**antC Anthranilate dioxygenase reductase in Pseudomonas aeruginosa**

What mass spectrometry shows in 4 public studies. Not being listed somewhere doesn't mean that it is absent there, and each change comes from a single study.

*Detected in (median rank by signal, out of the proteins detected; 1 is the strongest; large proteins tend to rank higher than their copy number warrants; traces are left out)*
cultured cells (Pseudomonas aeruginosa with Pseudomonas phage phiKZ) [rank 2100 of 3300 (1 study)]
cultured cells [rank 2300 of 3700 (2 studies, 2000 to 2500)]

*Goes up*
10 µM D3 vs DMSO — Pseudomonas aeruginosa PAO1 cells — 11× (n=4)

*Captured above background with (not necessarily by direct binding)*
heme probe IW39 vs DMSO, cells grown in LB medium — probe-labelled, biotin-enriched proteins from Pseudomonas aeruginosa PAO1 cells — 9.5× (n=4)
heme probe IW02 vs DMSO — probe-labelled, biotin-enriched proteins from Pseudomonas aeruginosa PAO1 cells — 2.4× (n=4)
heme probe IW28 vs DMSO — probe-labelled, biotin-enriched proteins from Pseudomonas aeruginosa PAO1 cells — 2.3× (n=4)